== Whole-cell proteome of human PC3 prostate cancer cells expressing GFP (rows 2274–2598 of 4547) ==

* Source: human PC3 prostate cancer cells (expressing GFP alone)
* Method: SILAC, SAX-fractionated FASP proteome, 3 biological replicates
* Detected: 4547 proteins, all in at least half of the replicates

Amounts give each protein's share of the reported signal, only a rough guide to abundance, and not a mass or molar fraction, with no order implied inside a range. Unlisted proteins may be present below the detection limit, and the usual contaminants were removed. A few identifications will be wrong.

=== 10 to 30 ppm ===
* ACAP2 Arf-GAP with coiled-coil, ANK repeat and PH domain-containing protein 2 [Q15057]
* ACSF3 Malonate--CoA ligase ACSF3, mitochondrial [Q4G176]
* AFG2A ATPase family gene 2 protein homolog A [Q8NB90]
* AGL Glycogen debranching enzyme [P35573]
* AKAP8 A-kinase anchor protein 8 [O43823]
* ALAD Delta-aminolevulinic acid dehydratase [P13716]
* ALDH4A1 Delta-1-pyrroline-5-carboxylate dehydrogenase, mitochondrial [P30038]
* ALDH5A1 Succinate-semialdehyde dehydrogenase, mitochondrial [P51649]
* ANKRD13A Ankyrin repeat domain-containing protein 13A [Q8IZ07]
* APIP Methylthioribulose-1-phosphate dehydratase [Q96GX9]
* APLP2 Amyloid beta precursor like protein 2 [Q06481]
* APOBEC3B DNA dC->dU-editing enzyme APOBEC-3B [Q9UH17]
* APPL2 DCC-interacting protein 13-beta [Q8NEU8]
* AQR RNA helicase aquarius [O60306]
* ARHGEF2 Rho guanine nucleotide exchange factor 2 [Q92974]
* ARIH2 E3 ubiquitin-protein ligase ARIH2 [O95376]
* ARL3 ADP-ribosylation factor-like protein 3 [P36405]
* ATG16L1 Autophagy-related protein 16-1 [Q676U5]
* ATG4B Cysteine protease ATG4B [Q9Y4P1]
* ATG9A Autophagy-related protein 9A [Q7Z3C6]
* ATP2B4 Plasma membrane calcium-transporting ATPase 4 [P23634]
* ATP9A Probable phospholipid-transporting ATPase IIA [O75110]
* ATRX Transcriptional regulator ATRX [P46100]
* BABAM1 BRISC and BRCA1-A complex member 1 [Q9NWV8]
* BIRC6 Dual E2 ubiquitin-conjugating enzyme/E3 ubiquitin-protein ligase BIRC6 [Q9NR09]
* BRCC3 Lys-63-specific deubiquitinase BRCC36 [P46736]
* BSDC1 BSD domain-containing protein 1 [Q9NW68]
* C9orf78 Splicing factor C9orf78 [Q9NZ63]
* CASP8 Caspase-8 [Q14790]
* CAST Calpastatin [P20810]
* CD2AP CD2-associated protein [Q9Y5K6]
* CDC23 Cell division cycle protein 23 homolog [Q9UJX2]
* CDC27 Cell division cycle protein 27 homolog [P30260]
* CDC42BPB Serine/threonine-protein kinase MRCK beta [Q9Y5S2]
* CDK5RAP3 CDK5 regulatory subunit-associated protein 3 [Q96JB5]
* CFAP298 Cilia- and flagella-associated protein 298 [P57076]
* CHCHD2/CHCHD2P9 Coiled-coil-helix-coiled-coil-helix domain-containing protein 2 [Q9Y6H1]
* CHID1 Chitinase domain-containing protein 1 [Q9BWS9]
* CHMP1B Charged multivesicular body protein 1b [Q7LBR1]
* CLCC1 Chloride channel CLIC-like protein 1 [Q96S66]
* CNPY3 Protein canopy homolog 3 [Q9BT09]
* COA4 Cytochrome c oxidase assembly factor 4 homolog, mitochondrial [Q9NYJ1]
* COG2 Conserved oligomeric Golgi complex subunit 2 [Q14746]
* COX7A2L Cytochrome c oxidase subunit 7A2-like, mitochondrial [O14548]
* CPSF2 Cleavage and polyadenylation specificity factor subunit 2 [Q9P2I0]
* CPSF3 Cleavage and polyadenylation specificity factor subunit 3 [Q9UKF6]
* CPT2 Carnitine O-palmitoyltransferase 2, mitochondrial [P23786]
* CTPS2 CTP synthase 2 [Q9NRF8]
* DAGLB Diacylglycerol lipase-beta [Q8NCG7]
* DAP Death-associated protein 1 [P51397]
* DCTN4 Dynactin subunit 4 [Q9UJW0]
* DDA1 DET1- and DDB1-associated protein 1 [Q9BW61]
* DDX50 ATP-dependent RNA helicase DDX50 [Q9BQ39]
* DGKA Diacylglycerol kinase alpha [P23743]
* DHPS Deoxyhypusine synthase [P49366]
* DHX29 ATP-dependent RNA helicase DHX29 [Q7Z478]
* DLGAP4 Disks large-associated protein 4 [Q9Y2H0]
* DNAJB6 DnaJ homolog subfamily B member 6 [O75190]
* DNTTIP2 Deoxynucleotidyltransferase terminal-interacting protein 2 [Q5QJE6]
* DUSP12 Dual specificity protein phosphatase 12 [Q9UNI6]
* EDF1 Endothelial differentiation-related factor 1 [O60869]
* EIF2AK4 eIF-2-alpha kinase GCN2 [Q9P2K8]
* EIF4E2 Eukaryotic translation initiation factor 4E type 2 [O60573]
* EIF4G1 Eukaryotic translation initiation factor 4 gamma 1 [Q04637]
* ELMO2 Engulfment and cell motility protein 2 [Q96JJ3]
* ELMOD2 ELMO domain-containing protein 2 [Q8IZ81]
* ELOVL1 Very long chain fatty acid elongase 1 [Q9BW60]
* ELOVL5 Very long chain fatty acid elongase 5 [Q9NYP7]
* EMC4 ER membrane protein complex subunit 4 [Q5J8M3]
* EMC6 ER membrane protein complex subunit 6 [Q9BV81]
* EMC8 ER membrane protein complex subunit 8 [O43402]
* EML4 Echinoderm microtubule-associated protein-like 4 [Q9HC35]
* ENAH Protein enabled homolog [Q8N8S7]
* EPM2AIP1 EPM2A-interacting protein 1 [Q7L775]
* EPN1 Epsin-1 [Q9Y6I3]
* ERLEC1 Endoplasmic reticulum lectin 1 [Q96DZ1]
* ERLIN1 Erlin-1 [O75477]
* ETFDH Electron transfer flavoprotein-ubiquinone oxidoreductase, mitochondrial [Q16134]
* EXOC5 Exocyst complex component 5 [O00471]
* EXOC6B Exocyst complex component 6B [Q9Y2D4]
* FAM136A Protein FAM136A [Q96C01]
* FANCI Fanconi anemia group I protein [Q9NVI1]
* FBXO21 F-box only protein 21 [O94952]
* FDX1 Adrenodoxin, mitochondrial [P10109]
* FDXR NADPH:adrenodoxin oxidoreductase, mitochondrial [P22570]
* FECH Ferrochelatase, mitochondrial [P22830]
* FHOD1 FH1/FH2 domain-containing protein 1 [Q9Y613]
* FKBP9 Peptidyl-prolyl cis-trans isomerase FKBP9 [O95302]
* FN3KRP Ketosamine-3-kinase [Q9HA64]
* FOXRED1 FAD-dependent oxidoreductase domain-containing protein 1 [Q96CU9]
* FTO Alpha-ketoglutarate-dependent dioxygenase FTO [Q9C0B1]
* FUNDC2 FUN14 domain-containing protein 2 [Q9BWH2]
* GATAD2B Transcriptional repressor p66-beta [Q8WXI9]
* GDAP1 Ganglioside-induced differentiation-associated protein 1 [Q8TB36]
* GLYR1 Cytokine-like nuclear factor N-PAC [Q49A26]
* GON7 EKC/KEOPS complex subunit GON7 [Q9BXV9]
* GOPC Golgi-associated PDZ and coiled-coil motif-containing protein [Q9HD26]
* GPR89A/GPR89B Golgi pH regulator A [B7ZAQ6]
* GSDME Gasdermin-E [O60443]
* GSTT1 Glutathione S-transferase theta-1 [P30711]
* GTF2F2 General transcription factor IIF subunit 2 [P13984]
* HAX1 HCLS1-associated protein X-1 [O00165]
* HDAC6 Protein deacetylase HDAC6 [Q9UBN7]
* HDGFL2 Hepatoma-derived growth factor-related protein 2 [Q7Z4V5]
* HECTD1 E3 ubiquitin-protein ligase HECTD1 [Q9ULT8]
* HEXIM1 Protein HEXIM1 [O94992]
* HS1BP3 HCLS1-binding protein 3 [Q53T59]
* HSD17B2 17-beta-hydroxysteroid dehydrogenase type 2 [P37059]
* HSPA13 Heat shock 70 kDa protein 13 [P48723]
* HTRA1 Serine protease HTRA1 [Q92743]
* IAH1 Isoamyl acetate-hydrolyzing esterase 1 homolog [Q2TAA2]
* ICAM1 Intercellular adhesion molecule 1 [P05362]
* ICMT Protein-S-isoprenylcysteine O-methyltransferase [O60725]
* IFT25 Intraflagellar transport protein 25 homolog [Q9Y547]
* IK Protein Red [Q13123]
* IKBIP Inhibitor of nuclear factor kappa-B kinase-interacting protein [Q70UQ0]
* IQGAP3 Ras GTPase-activating-like protein IQGAP3 [Q86VI3]
* IRF2BPL Probable E3 ubiquitin-protein ligase IRF2BPL [Q9H1B7]
* ITGA2 Integrin alpha-2 [P17301]
* ITGAV Integrin alpha-V [P06756]
* IWS1 Protein IWS1 homolog [Q96ST2]
* JUP Junction plakoglobin [P14923]
* KANK2 KN motif and ankyrin repeat domain-containing protein 2 [Q63ZY3]
* KCNN4 Intermediate conductance calcium-activated potassium channel protein 4 [O15554]
* KHDRBS3 KH domain-containing, RNA-binding, signal transduction-associated protein 3 [O75525]
* KYAT3 Kynurenine--oxoglutarate transaminase 3 [Q6YP21]
* LAMA5 Laminin subunit alpha-5 [O15230]
* LAMB1 Laminin subunit beta-1 [P07942]
* LARP4 La-related protein 4 [Q71RC2]
* LGALSL Galectin-related protein [Q3ZCW2]
* LIMA1 LIM domain and actin-binding protein 1 [Q9UHB6]
* LIMD1 LIM domain-containing protein 1 [Q9UGP4]
* LIMS1/LIMS2 LIM and senescent cell antigen-like-containing domain protein 1 [P48059]
* LIN7C Protein lin-7 homolog C [Q9NUP9]
* LRRC20 Leucine-rich repeat-containing protein 20 [Q8TCA0]
* LSS Lanosterol synthase [P48449]
* LUZP1 Leucine zipper protein 1 [Q86V48]
* LYAR Cell growth-regulating nucleolar protein [Q9NX58]
* MACROD1 ADP-ribose glycohydrolase MACROD1 [Q9BQ69]
* MAD2L1 Mitotic spindle assembly checkpoint protein MAD2A [Q13257]
* MAGED1 Melanoma-associated antigen D1 [Q9Y5V3]
* MAIP1 m-AAA protease-interacting protein 1, mitochondrial [Q8WWC4]
* MAN2A1 Alpha-mannosidase 2 [Q16706]
* MAP1LC3B/MAP1LC3B2/MAP1LC3A Microtubule-associated protein 1 light chain 3 beta [Q9GZQ8]
* MAPK14 Mitogen-activated protein kinase 14 [Q16539]
* MAPK3 Mitogen-activated protein kinase 3 [P27361]
* MIX23 Protein MIX23 [Q4VC31]
* MORC3 MORC family CW-type zinc finger protein 3 [Q14149]
* MOSPD2 Motile sperm domain-containing protein 2 [Q8NHP6]
* MRPL13 Large ribosomal subunit protein uL13m [Q9BYD1]
* MRPL3 Large ribosomal subunit protein uL3m [P09001]
* MRPL37 Large ribosomal subunit protein mL37 [Q9BZE1]
* MRPL41 Large ribosomal subunit protein mL41 [Q8IXM3]
* MRPL44 Large ribosomal subunit protein mL44 [Q9H9J2]
* MRPL47 Large ribosomal subunit protein uL29m [Q9HD33]
* MRPS16 Small ribosomal subunit protein bS16m [Q9Y3D3]
* MRPS28 Small ribosomal subunit protein bS1m [Q9Y2Q9]
* MT-CYB Cytochrome b [P00156]
* MTA1 Metastasis-associated protein MTA1 [Q13330]
* MTOR Serine/threonine-protein kinase mTOR [P42345]
* MTX2 Metaxin-2 [O75431]
* MVD Diphosphomevalonate decarboxylase [P53602]
* MXRA7 Matrix-remodeling-associated protein 7 [P84157]
* MYH15 Myosin-15 [Q9Y2K3]
* MYO5A Unconventional myosin-Va [Q9Y4I1]
* NAA20 N-alpha-acetyltransferase 20 [P61599]
* NADK2 NAD kinase 2, mitochondrial [Q4G0N4]
* NBAS NBAS subunit of NRZ tethering complex [A2RRP1]
* NCK1 SH2/SH3 adapter protein NCK1 [P16333]
* NDUFA11 NADH dehydrogenase [ubiquinone] 1 alpha subcomplex subunit 11 [Q86Y39]
* NDUFA2 NADH dehydrogenase [ubiquinone] 1 alpha subcomplex subunit 2 [O43678]
* NDUFAF2 NADH dehydrogenase [ubiquinone] 1 alpha subcomplex assembly factor 2 [Q8N183]
* NDUFB8 NADH dehydrogenase [ubiquinone] 1 beta subcomplex subunit 8, mitochondrial [O95169]
* NDUFS5 NADH dehydrogenase [ubiquinone] iron-sulfur protein 5 [O43920]
* NDUFV3 NADH dehydrogenase [ubiquinone] flavoprotein 3, mitochondrial [P56181]
* NEDD1 Protein NEDD1 [Q8NHV4]
* NGEF Ephexin-1 [Q8N5V2]
* NOC3L Nucleolar complex protein 3 homolog [Q8WTT2]
* NOL10 Nucleolar protein 10 [Q9BSC4]
* NOP10 H/ACA ribonucleoprotein complex subunit 3 [Q9NPE3]
* NR2C2AP Nuclear receptor 2C2-associated protein [Q86WQ0]
* NUDCD3 NudC domain-containing protein 3 [Q8IVD9]
* NUDT4/NUDT11/NUDT10 Diphosphoinositol polyphosphate phosphohydrolase 2 [Q9NZJ9]
* NUP214 Nuclear pore complex protein Nup214 [P35658]
* NUP43 Nucleoporin Nup43 [Q8NFH3]
* NUP88 Nuclear pore complex protein Nup88 [Q99567]
* OGFR Opioid growth factor receptor [Q9NZT2]
* OS9 Protein OS-9 [Q13438]
* OSGEP tRNA N6-adenosine threonylcarbamoyltransferase [Q9NPF4]
* OSTF1 Osteoclast-stimulating factor 1 [Q92882]
* PALS1 Protein PALS1 [Q8N3R9]
* PC Pyruvate carboxylase, mitochondrial [P11498]
* PCID2 PCI domain-containing protein 2 [Q5JVF3]
* PCYOX1L Prenylcysteine oxidase 1-like [Q8NBM8]
* PDCD4 Programmed cell death protein 4 [Q53EL6]
* PDS5A Sister chromatid cohesion protein PDS5 homolog A [Q29RF7]
* PDXDC1 Pyridoxal-dependent decarboxylase domain-containing protein 1 [Q6P996]
* PELO Protein pelota homolog [Q9BRX2]
* PHF5A PHD finger-like domain-containing protein 5A [Q7RTV0]
* PIP4P1 Type 1 phosphatidylinositol 4,5-bisphosphate 4-phosphatase [Q86T03]
* PLCB4 1-phosphatidylinositol 4,5-bisphosphate phosphodiesterase beta-4 [Q15147]
* PLD3 5'-3' exonuclease PLD3 [Q8IV08]
* PLOD2 Procollagen-lysine,2-oxoglutarate 5-dioxygenase 2 [O00469]
* PLPP3 Phospholipid phosphatase 3 [O14495]
* PLXNB2 Plexin-B2 [O15031]
* PNKP Bifunctional polynucleotide phosphatase/kinase [Q96T60]
* POLDIP3 Polymerase delta-interacting protein 3 [Q9BY77]
* PPP1R7 Protein phosphatase 1 regulatory subunit 7 [Q15435]
* PPP2R1B Serine/threonine-protein phosphatase 2A 65 kDa regulatory subunit A beta isoform [P30154]
* PPP2R5A Serine/threonine-protein phosphatase 2A 56 kDa regulatory subunit alpha isoform [Q15172]
* PPP4R1 Serine/threonine-protein phosphatase 4 regulatory subunit 1 [Q8TF05]
* PRCP Lysosomal Pro-X carboxypeptidase [P42785]
* PREB Guanine nucleotide-exchange factor SEC12 [Q9HCU5]
* PRKAB1 5'-AMP-activated protein kinase subunit beta-1 [Q9Y478]
* PRKACB cAMP-dependent protein kinase catalytic subunit beta [P22694]
* PRKCA Protein kinase C alpha type [P17252]
* PRKCI Protein kinase C iota type [P41743]
* PRORP Mitochondrial ribonuclease P catalytic subunit [O15091]
* PRSS23 Serine protease 23 [O95084]
* PSAP Prosaposin [P07602]
* PSMB8 Proteasome subunit beta type-8 [P28062]
* PSME4 Proteasome activator complex subunit 4 [Q14997]
* PTBP3 Polypyrimidine tract-binding protein 3 [O95758]
* PTCD3 Small ribosomal subunit protein mS39 [Q96EY7]
* PTP4A2 Protein tyrosine phosphatase type IVA 2 [Q12974]
* QDPR Dihydropteridine reductase [P09417]
* RAB22A Ras-related protein Rab-22A [Q9UL26]
* RAB32 Ras-related protein Rab-32 [Q13637]
* RAB4A Ras-related protein Rab-4A [P20338]
* RAB9A Ras-related protein Rab-9A [P51151]
* RABIF Guanine nucleotide exchange factor MSS4 [P47224]
* RAD50 DNA repair protein RAD50 [Q92878]
* RALA Ras-related protein Ral-A [P11233]
* RAMAC RNA guanine-N7 methyltransferase activating subunit [Q9BTL3]
* RBBP5 Retinoblastoma-binding protein 5 [Q15291]
* RBM19 Probable RNA-binding protein 19 [Q9Y4C8]
* RBM22 Pre-mRNA-splicing factor RBM22 [Q9NW64]
* RBM27 RNA-binding protein 27 [Q9P2N5]
* RCN3 Reticulocalbin-3 [Q96D15]
* RDH14 Retinol dehydrogenase 14 [Q9HBH5]
* RMDN3 Regulator of microtubule dynamics protein 3 [Q96TC7]
* RNF25 E3 ubiquitin-protein ligase RNF25 [Q96BH1]
* ROCK1 Rho-associated protein kinase 1 [Q13464]
* RPS6KA1 Ribosomal protein S6 kinase alpha-1 [Q15418]
* RRAGC/RRAGD Ras-related GTP-binding protein C [Q9HB90]
* RRP8 Ribosomal RNA-processing protein 8 [O43159]
* RSU1 Ras suppressor protein 1 [Q15404]
* RTF1 RNA polymerase-associated protein RTF1 homolog [Q92541]
* RWDD4 RWD domain-containing protein 4 [Q6NW29]
* SCAMP4 Secretory carrier-associated membrane protein 4 [Q969E2]
* SCYL2 SCY1-like protein 2 [Q6P3W7]
* SDC1 Syndecan-1 [P18827]
* SEC11A Signal peptidase complex catalytic subunit SEC11A [P67812]
* SEL1L Protein sel-1 homolog 1 [Q9UBV2]
* SEPHS1 Selenide, water dikinase 1 [P49903]
* SETD7 Histone-lysine N-methyltransferase SETD7 [Q8WTS6]
* SF3B4 Splicing factor 3B subunit 4 [Q15427]
* SGPL1 Sphingosine-1-phosphate lyase 1 [O95470]
* SLC25A20 Mitochondrial carnitine/acylcarnitine carrier protein [O43772]
* SLC30A7 Zinc transporter 7 [Q8NEW0]
* SLC39A14 Metal cation symporter ZIP14 [Q15043]
* SMAD3 Mothers against decapentaplegic homolog 3 [P84022]
* SMAP Small acidic protein [O00193]
* SMARCA4 SWI/SNF-related matrix-associated actin-dependent regulator of chromatin subfamily A member 4 [P51532]
* SMARCC2 SWI/SNF complex subunit SMARCC2 [Q8TAQ2]
* SMPD4 Sphingomyelin phosphodiesterase 4 [Q9NXE4]
* SNAP23 Synaptosomal-associated protein 23 [O00161]
* SNX7 Sorting nexin-7 [Q9UNH6]
* SNX9 Sorting nexin-9 [Q9Y5X1]
* SOAT1 Sterol O-acyltransferase 1 [P35610]
* SPC24 Kinetochore protein Spc24 [Q8NBT2]
* SPG21 Maspardin [Q9NZD8]
* SPTLC2 Serine palmitoyltransferase 2 [O15270]
* SRGAP1 SLIT-ROBO Rho GTPase-activating protein 1 [Q7Z6B7]
* SRSF11 Serine/arginine-rich splicing factor 11 [Q05519]
* STAT2 Signal transducer and activator of transcription 2 [P52630]
* STK10 Serine/threonine-protein kinase 10 [O94804]
* STK26 Serine/threonine-protein kinase 26 [Q9P289]
* STRN3 Striatin-3 [Q13033]
* STX12 Syntaxin-12 [Q86Y82]
* STX5 Syntaxin-5 [Q13190]
* STXBP3 Syntaxin-binding protein 3 [O00186]
* SUPT5H Transcription elongation factor SPT5 [O00267]
* SWAP70 Switch-associated protein 70 [Q9UH65]
* TAP1 Antigen peptide transporter 1 [Q03518]
* TBC1D15 TBC1 domain family member 15 [Q8TC07]
* TCEAL3/TCEAL6/TCEAL5 Transcription elongation factor A protein-like 3 [Q969E4]
* TCIRG1 V-type proton ATPase 116 kDa subunit a 3 [Q13488]
* TEX10 Testis-expressed protein 10 [Q9NXF1]
* THG1L Probable tRNA(His) guanylyltransferase [Q9NWX6]
* THUMPD1 THUMP domain-containing protein 1 [Q9NXG2]
* TIMM8B Mitochondrial import inner membrane translocase subunit Tim8 B [Q9Y5J9]
* TMED4 Transmembrane emp24 domain-containing protein 4 [Q7Z7H5]
* TMEM97 Sigma intracellular receptor 2 [Q5BJF2]
* TRIM47 E3 ubiquitin-protein ligase TRIM47 [Q96LD4]
* TSC1 Hamartin [Q92574]
* TSPAN6 Tetraspanin-6 [O43657]
* TST Thiosulfate sulfurtransferase [Q16762]
* TTC27 Tetratricopeptide repeat protein 27 [Q6P3X3]
* TTLL12 Tubulin--tyrosine ligase-like protein 12 [Q14166]
* TUBB6 Tubulin beta-6 chain [Q9BUF5]
* TXNDC12 Thioredoxin domain-containing protein 12 [O95881]
* UACA Uveal autoantigen with coiled-coil domains and ankyrin repeats [Q9BZF9]
* UBE2V2 Ubiquitin-conjugating enzyme E2 variant 2 [Q15819]
* UBFD1 Ubiquitin domain-containing protein UBFD1 [O14562]
* UBL4A Ubiquitin-like protein 4A [P11441]
* UBR5 E3 ubiquitin-protein ligase UBR5 [O95071]
* UCK2 Uridine-cytidine kinase 2 [Q9BZX2]
* UFL1 E3 UFM1-protein ligase 1 [O94874]
* UNC119B Protein unc-119 homolog B [A6NIH7]
* UQCC2 Ubiquinol-cytochrome c reductase complex assembly factor 2 [Q9BRT2]
* UQCRH Cytochrome b-c1 complex subunit 6, mitochondrial [P07919]
* USP48 Ubiquitin carboxyl-terminal hydrolase 48 [Q86UV5]
* UTP4 U3 small nucleolar RNA-associated protein 4 homolog [Q969X6]
* UXS1 UDP-glucuronic acid decarboxylase 1 [Q8NBZ7]
* VKORC1 Vitamin K epoxide reductase complex subunit 1 [Q9BQB6]
* VPS41 Vacuolar protein sorting-associated protein 41 homolog [P49754]
* VPS53 Vacuolar protein sorting-associated protein 53 homolog [Q5VIR6]
* VRK1 Serine/threonine-protein kinase VRK1 [Q99986]
* WDFY1 WD repeat and FYVE domain-containing protein 1 [Q8IWB7]
* WDR26 WD repeat-containing protein 26 [Q9H7D7]
* WDR6 tRNA (34-2'-O)-methyltransferase regulator WDR6 [Q9NNW5]
* WDR75 WD repeat-containing protein 75 [Q8IWA0]
* WDR82 WD repeat-containing protein 82 [Q6UXN9]
* ZNF598 E3 ubiquitin-protein ligase ZNF598 [Q86UK7]